Cht4 (Chitinase 4) in Oryza sativa

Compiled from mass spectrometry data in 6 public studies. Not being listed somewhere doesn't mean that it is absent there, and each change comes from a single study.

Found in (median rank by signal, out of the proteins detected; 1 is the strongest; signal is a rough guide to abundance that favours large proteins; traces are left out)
- seedling | no. 220 of 4200 (1 study)
- shoot | no. 230 of 4300 (1 study)
- shoot (Oryza sativa with Rhizoctonia solani) | no. 300 of 4300 (1 study)
- leaf | no. 430 of 6800 (4 studies, 220 to 1600)
- leaf (Oryza sativa with Magnaporthe oryzae) | no. 280 of 2300 (1 study)
- seed | no. 2300 of 6000 (1 study)

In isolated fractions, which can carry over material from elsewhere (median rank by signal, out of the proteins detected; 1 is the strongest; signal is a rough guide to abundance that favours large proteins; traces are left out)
- shoot, extracellular vesicles | no. 10 of 3900 (1 study)
- shoot, extracellular vesicles (Oryza sativa with Rhizoctonia solani) | no. 33 of 3300 (1 study)